Mus musculus Phosducin-like protein 2 (Pdcl2)

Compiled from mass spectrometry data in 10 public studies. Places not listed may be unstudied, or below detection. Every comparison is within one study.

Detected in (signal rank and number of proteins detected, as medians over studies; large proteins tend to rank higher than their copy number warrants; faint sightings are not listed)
- round spermatids — no. 600 of 6100 (2 studies, 410 to 800)
- testis — no. 1100 of 4800 (8 studies, middle half 810 to 1300)

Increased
- sorted male germ cells from mouse testis | round spermatids vs late diplotene spermatocytes | 1.6× (n=3)
- sorted male germ cells from mouse testis | early pachytene vs zygotene spermatocytes | 3.9× (n=3)

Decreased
- testis of 11-month-old male mice | human aromatase overexpression (AROM+) vs wild type | 2.2× (n=3)
- testes of adult mice | Mov10l1 conditional knockout vs littermate control | 2× (n=5)